Rhodotorula toruloides proteome during exponential growth on xylose versus glucose

Rhodotorula toruloides CCT 7815 was grown in batch bioreactors in a chemically defined medium with either xylose or glucose as the sole carbon source, and sampled in exponential growth. Yeasts reduce xylose to xylitol and oxidise it to xylulose. In this species xylulokinase is scarce, and an alternative route through D-arabinitol and D-ribulose has been proposed. Growth on xylose is markedly slower than on glucose.

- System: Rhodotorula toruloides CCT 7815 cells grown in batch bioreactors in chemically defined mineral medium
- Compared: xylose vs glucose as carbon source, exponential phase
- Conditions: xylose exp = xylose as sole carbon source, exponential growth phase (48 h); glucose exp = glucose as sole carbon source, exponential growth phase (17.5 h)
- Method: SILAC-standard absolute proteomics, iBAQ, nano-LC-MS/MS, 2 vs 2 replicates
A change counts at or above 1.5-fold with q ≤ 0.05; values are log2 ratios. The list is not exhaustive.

Of 1454 proteins tested, 64 were higher and 71 lower in “xylose exp” than in “glucose exp”.

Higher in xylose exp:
gene	name	log2_ratio	consistent_replicates	q
RHTO_00556	Pyridoxine 4-dehydrogenase	+6.2	2/2	0.01
RHTO_05582	Beta-glucosidase	+5.8	2/2	0.01
RHTO_00949	Pyridoxal 4-dehydrogenase	+5.5	2/2	0.01
RHTO_06989	Peptide hydrolase	+5.4	2/2	0.02
RHTO_03294	Cytochrome b-c1 complex subunit 7	+5.4	2/2	0.02
RHTO_05523	C-signal	+5.3	2/2	0.03
RHTO_07844	D-arabinitol dehydrogenase	+5.2	2/2	0.03
RHTO_05613	Glutathione S-transferase	+5.2	2/2	0.01
RHTO_01922	Alcohol dehydrogenase (NADP+)	+5.1	2/2	0.006
RHTO_06042	Formate dehydrogenase	+5.1	2/2	0.01
RHTO_00373	L-xylulose reductase	+4.6	2/2	0.006
RHTO_01970	Xylitol dehydrogenase	+4.6	2/2	0.008
RHTO_07146	Mitochondrial ATPase, F1 complex, epsilon subunit	+4.6	2/2	0.04
cyn1	Cyanate hydratase	+4.5	2/2	0.01
RHTO_00641	Aldo/keto reductase	+4.4	2/2	0.03
RHTO_04292	U1 small nuclear ribonucleoprotein 70kDa	+4.3	2/2	0.02
RHTO_01725	Alcohol dehydrogenase	+4.2	2/2	0.008
RHTO_06352	D-lactate dehydrogenase	+4.1	2/2	0.02
RHTO_03075	Aryl-alcohol dehydrogenase	+4.0	2/2	0.01
RHTO_05962	Aryl-alcohol dehydrogenase	+4.0	2/2	0.03
RHTO_00950	Protein of carbohydrate kinase, FGGY type family	+3.9	2/2	0.01
RHTO_04957	Long-chain acyl-CoA synthetase	+3.8	2/2	0.03
RHTO_03963	Xylose reductase	+3.6	2/2	0.009
RHTO_06548	Vesicular-fusion protein Sec18	+3.6	2/2	0.04
RHTO_03057	Glutathione S-transferase	+3.5	2/2	0.02
RHTO_02800	3-hydroxybutyryl-CoA dehydrogenase	+3.5	2/2	0.02
RHTO_05579	D-arabinose 1-dehydrogenase	+3.5	2/2	0.04
RHTO_07550	Gluconate 5-dehydrogenase	+3.4	2/2	0.01
RHTO_02361	Arylesterase / paraoxonase	+3.3	2/2	0.03
RHTO_03406	D-lactaldehyde dehydrogenase	+3.2	2/2	0.01
RHTO_08047	Ras-related protein Rab-8A	+3.2	2/2	0.03
RHTO_06196	Trehalose synthase, glycosyltransferase family 4 protein	+3.1	2/2	0.04
RHTO_04221	Cell division control protein	+2.8	2/2	0.04
RHTO_03062	Alcohol dehydrogenase	+2.8	2/2	0.03
RHTO_02519	Alcohol dehydrogenase	+2.7	2/2	0.05
RHTO_02839	3-hydroxyisobutyryl-CoA hydrolase, mitochondrial	+2.7	2/2	0.03
RHTO_01603	Vacuolar transporter chaperone 4	+2.7	2/2	0.05
RHTO_07007	Capsular associated protein, glycosyltransferase family 90 protein	+2.7	2/2	0.05
RHTO_00613	Alpha-mannosidase, glycoside hydrolase family 38 protein	+2.7	2/2	0.05
TRM8	tRNA (guanine-N(7)-)-methyltransferase	+2.6	2/2	0.05
RHTO_01629	L-iditol 2-dehydrogenase	+2.6	2/2	0.01
RHTO_01560	Fumarate reductase flavoprotein subunit	+2.6	2/2	0.01
RHTO_07573	4-aminobutyrate aminotransferase / (S)-3-amino-2-methylpropionate transaminase	+2.6	2/2	0.05
RHTO_07436	20S proteasome subunit beta 6	+2.5	2/2	0.02
RHTO_00397	Acyl-CoA dehydrogenase	+2.5	2/2	0.05
RHTO_07449	GTP cyclohydrolase II	+2.5	2/2	0.04
RHTO_05094	Zinc-binding oxidoreductase CipB	+2.4	2/2	0.05
RHTO_05838	Aldehyde dehydrogenase (NAD)	+2.3	2/2	0.01
RHTO_07202	Inosine triphosphate pyrophosphatase	+2.1	2/2	0.04
RHTO_07025	Trp repressor binding protein	+2.1	2/2	0.02
RHTO_00838	Hydroxyacylglutathione hydrolase	+2.0	2/2	0.04
RHTO_01843	Proteasome endopeptidase complex	+2.0	2/2	0.03
RHTO_05003	Small nuclear ribonucleoprotein Sm D2	+1.9	2/2	0.03
RHTO_00237	Syntaxin 1B/2/3	+1.9	2/2	0.03
RHTO_02909	Voltage-gated potassium channel beta-2 subunit	+1.8	2/2	0.04
RHTO_07665	Glycerol-3-phosphate dehydrogenase	+1.8	2/2	0.03
RHTO_06289	Lactoylglutathione lyase	+1.8	2/2	0.03
RHTO_07334	Translationally controlled tumor protein-like protein	+1.8	2/2	0.05
RHTO_06581	Multifunctional beta-oxidation protein	+1.7	2/2	0.04
RHTO_00710	Glutathione S-transferase	+1.7	2/2	0.05
RHTO_00314	S-phase kinase-associated protein 1	+1.6	2/2	0.05
RHTO_05680	Aldehyde dehydrogenase	+1.6	2/2	0.04
RHTO_03896	Mitochondrial processing peptidase beta subunit	+1.5	2/2	0.04
RHTO_04933	Thioredoxin-like fold domain protein	+1.4	2/2	0.05

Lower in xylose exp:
gene_name	protein_name	log2_ratio	consistent_replicates	q
RHTO_07171	Short-chain dehydrogenase/reductase SDR family protein	-4.9	2/2	0.01
RHTO_04986	Protein phosphatase inhibitor 2	-4.8	2/2	0.009
RHTO_04802	ATP-dependent rna helicase drs1	-4.4	2/2	0.02
RHTO_00662	Zinc finger protein 706	-4.1	2/2	0.02
RHTO_06008	DNA-binding SAP domain containing protein	-4.1	2/2	0.02
RHTO_04421	SERF family protein	-3.8	2/2	0.03
RHTO_03073	Nitrogen permease regulator 3	-3.8	2/2	0.05
RHTO_08116	TPR and SET domain containing protein	-3.7	2/2	0.02
RHTO_07148	Uncharacterized protein	-3.6	2/2	0.04
RHTO_04588	Mitochondrial import inner membrane translocase subunit TIM44	-3.6	2/2	0.02
RHTO_06850	Iron-sulfur cluster assembly protein	-3.6	2/2	0.03
RHTO_04196	Methylenetetrahydrofolate reductase	-3.5	2/2	0.03
RHTO_07218	Malic enzyme	-3.4	2/2	0.03
RHTO_03042	Eukaryotic translation initiation factor 3 subunit 1	-3.4	2/2	0.03
RHTO_01065	Nucleolar GTP-binding protein 2	-3.4	2/2	0.03
RHTO_02596	Beta-1,3-N-acetylglucosaminyltransferase, glycosyltransferase family 49 protein	-3.4	2/2	0.02
RHTO_00652	Class II aldolase/adducin domain containing protein	-3.4	2/2	0.02
RHTO_05740	Protein of short-chain dehydrogenase/reductase SDR family	-3.3	2/2	0.03
RHTO_02678	Cytochrome c oxidase copper chaperone	-3.3	2/2	0.03
RHTO_01434	Uncharacterized protein	-3.3	2/2	0.02
RHTO_01759	50S ribosomal subunit l30	-3.2	2/2	0.05
RHTO_07593	Uncharacterized protein	-3.2	2/2	0.01
RHTO_06384	Peptidylprolyl isomerase	-3.2	2/2	0.01
RHTO_00464	Hexaprenyl-diphosphate synthase	-3.1	2/2	0.05
RHTO_04360	Zinc finger, PHD-type protein	-3.1	2/2	0.04
RHTO_04054	Ubiquitin-conjugating enzyme E2 N	-3.1	2/2	0.05
RHTO_04891	NADH dehydrogenase [ubiquinone] 1 alpha subcomplex subunit 4	-3.0	2/2	0.02
RHTO_01039	Mitochondrial ribosomal protein subunit L28	-3.0	2/2	0.03
RHTO_05355	Signal recognition particle subunit SRP68	-2.9	2/2	0.04
RHTO_04795	Protein CWC15	-2.9	2/2	0.04
RHTO_00128	Ribosome biogenesis regulatory protein	-2.9	2/2	0.03
RHTO_00664	GTP binding protein	-2.9	2/2	0.04
RHTO_04606	Suppressor of G2 allele of SKP1	-2.9	2/2	0.03
RHTO_00294	Nonsense-mediated mRNA decay protein (Nmd5)	-2.8	2/2	0.04
RHTO_00450	Glutathione S-transferase	-2.8	2/2	0.04
RHTO_07747	Alternative oxidase	-2.8	2/2	0.01
RHTO_04965	Translation machinery-associated protein 16	-2.8	2/2	0.05
RHTO_07803	Heat shock protein/chaperonin	-2.7	2/2	0.04
RHTO_06986	Ribosomal rna-processing protein 14, RRP14	-2.7	2/2	0.05
RHTO_00208	Short-chain dehydrogenase/reductase SDR family protein	-2.6	2/2	0.02
RHTO_06276	ATP synthase mitochondrial F1 complex assembly factor 1	-2.5	2/2	0.05
RHTO_02886	Cytochrome c oxidase assembly protein COX19	-2.4	2/2	0.04
PIM1	Lon protease homolog, mitochondrial	-2.4	2/2	0.03
RHTO_07766	Golgi to Endosome transporter	-2.4	2/2	0.05
RHTO_02122	Cystathionine beta-lyase	-2.3	2/2	0.05
RHTO_03558	Proteophosphoglycan ppg4	-2.3	2/2	0.04
RHTO_05194	Importin beta-4 subunit	-2.3	2/2	0.05
RHTO_02458	Carbohydrate-Binding Module Family 48 protein	-2.2	2/2	0.02
RHTO_08097	Aspartate kinase	-2.2	2/2	0.03
RHTO_05219	Monothiol glutaredoxin-5	-2.2	2/2	0.04
RHTO_07066	Succinate dehydrogenase assembly factor 2, mitochondrial	-2.2	2/2	0.05
RHTO_06272	Mitochondrial import inner membrane translocase subunit TIM17	-2.1	2/2	0.03
RHTO_07773	Protein of phosphoglycerate mutase 1 family	-2.1	2/2	0.02
RHTO_07040	3-isopropylmalate dehydratase	-2.0	2/2	0.04
RHTO_05872	Peptidyl-prolyl isomerase D (Cyclophilin D)	-2.0	2/2	0.04
RHTO_05134	Arginine biosynthesis bifunctional protein ArgJ, mitochondrial	-2.0	2/2	0.03
RHTO_05318	Homoaconitase, mitochondrial	-2.0	2/2	0.05
RHTO_00200	Complex 1 LYR protein domain-containing protein	-2.0	2/2	0.03
RHTO_05162	Elongation factor Tu	-1.9	2/2	0.03
RHTO_02079	Adenylyl-sulfate kinase	-1.9	2/2	0.02
RHTO_00368	Poly(RC)-binding protein 2/3/4	-1.7	2/2	0.05
RHTO_03637	40S ribosomal protein s9	-1.5	2/2	0.04
RHTO_02628	Pyruvate carboxylase	-1.5	2/2	0.04
RHTO_05101	KH domain RNA-binding protein	-1.4	2/2	0.05
RHTO_02599	Ubiquitin-like protein 5	-1.4	2/2	0.05
RHTO_02384	Glutaredoxin	-1.4	2/2	0.05
RHTO_02176	40S ribosomal protein s15	-1.3	2/2	0.04
RHTO_07151	Cellular nucleic acid-binding protein	-1.3	2/2	0.05
RHTO_07691	5-methyltetrahydropteroyltriglutamate-homocysteine S-methyltransferase	-1.3	2/2	0.04
RHTO_01338	Profilin	-1.3	2/2	0.05
RHTO_00114	Fatty acid desaturase 2 (Delta-6 desaturase)	-1.2	2/2	0.05

Xylose reductase, xylitol dehydrogenase, L-xylulose reductase, D-arabinitol dehydrogenase and an FGGY-family carbohydrate kinase are all higher on xylose, which is consistent with the proposed alternative assimilation route. Because xylose-grown cells divide more slowly, some differences may reflect growth rate rather than the sugar itself. Examples are the lower levels of ribosome-biogenesis factors such as the DRS1 helicase and nucleolar GTP-binding protein 2.